Gallus gallus ATP synthase subunit gamma (ATP5C1) [A0A1L1RYK0]

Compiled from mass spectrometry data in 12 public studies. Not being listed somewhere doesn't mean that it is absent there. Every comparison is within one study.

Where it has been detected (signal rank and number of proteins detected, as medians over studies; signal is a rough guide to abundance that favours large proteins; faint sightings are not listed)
- liver [no. 140 of 3300 (2 studies)]
- chondrogenic micromass culture [no. 240 of 5900 (1 study)]
- midbrain [no. 290 of 5800 (1 study)]
- brain [no. 320 of 6300 (1 study)]
- DT40 cells [no. 310 of 5100 (2 studies, 290 to 320)]
- breast muscle [no. 240 of 1300 (1 study)]
- skeletal muscle [no. 310 of 1000 (1 study)]
- embryonic fibroblasts [no. 500 of 2300 (1 study)]
- bursa of Fabricius (Gallus gallus with Reticuloendotheliosis virus) [no. 790 of 5600 (1 study)]

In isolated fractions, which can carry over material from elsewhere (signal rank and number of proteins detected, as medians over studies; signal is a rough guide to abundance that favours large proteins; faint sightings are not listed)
- pectoralis major muscle, sarcoplasmic reticulum [no. 89 of 1700 (1 study)]

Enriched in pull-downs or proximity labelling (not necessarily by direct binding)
- pull-downs of centriolar satellites from sucrose gradient fractions of chicken DT40 cells expressing PCM1-GFP | anti-GFP pull-down of PCM1-GFP vs IgG control pull-down | 45× (n=5)
- pull-downs of centriolar satellites from sucrose gradient fractions of chicken STIL knockout DT40 cells expressing PCM1-GFP | anti-GFP pull-down of PCM1-GFP vs IgG control pull-down, in STIL knockout cells | 31× (n=4)

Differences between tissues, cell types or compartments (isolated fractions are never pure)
- Gallus gallus embryo cells | migrasomes (trypsin) vs cell body | 2.4× higher (n=2)